**Compounds identified in feces of male C57BL/6N mice before sleep disruption**

Spontaneously voided fecal pellets were collected from adult male C57BL/6N mice on standard chow after they moved into individual sleep disruption chambers, but before a five-day sleep disruption protocol began. Extracts were analysed by reversed-phase liquid chromatography with tandem mass spectrometry in positive mode. Compounds were named by matching fragment spectra against reference libraries, which gives a putative rather than confirmed identification.

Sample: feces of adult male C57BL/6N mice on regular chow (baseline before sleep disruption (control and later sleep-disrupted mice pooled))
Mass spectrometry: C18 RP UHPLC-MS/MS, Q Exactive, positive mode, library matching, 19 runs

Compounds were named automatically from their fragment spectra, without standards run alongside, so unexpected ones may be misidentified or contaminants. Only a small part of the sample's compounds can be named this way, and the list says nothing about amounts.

Name	Runs found in
Arginine	19/19
Diferuloylputrescine	16/19
O-Desmethylangolensin	16/19
Lumichrome	15/19
12-Ketolithocholic acid	14/19
Jasmonic acid	14/19
Cholic acid	13/19
N1-Acetylspermidine	10/19
Equol	9/19
Pantothenic acid	6/19
Glycyl-phenylalanine	5/19
Thiochrome	5/19
Azelaic acid	4/19
Tetrahydroharman-3-carboxylic acid	4/19
Thr-Phe	4/19
Phenylalanylvaline	3/19
Tyrosyl-proline	3/19
Lithocholic acid	2/19
Serylphenylalanine	2/19
Valylphenylalanine	2/19

Much of the list reflects gut bacteria acting on diet and host molecules. Equol and O-desmethylangolensin are bacterial products of soy isoflavones in chow, and lithocholic and 12-ketolithocholic acids are secondary bile acids formed by microbial modification of primary bile acids (chenodeoxycholic and cholic acid, respectively). Plant-derived compounds such as diferuloylputrescine and jasmonic acid most likely come from the feed, and several short phenylalanine-containing dipeptides were also matched.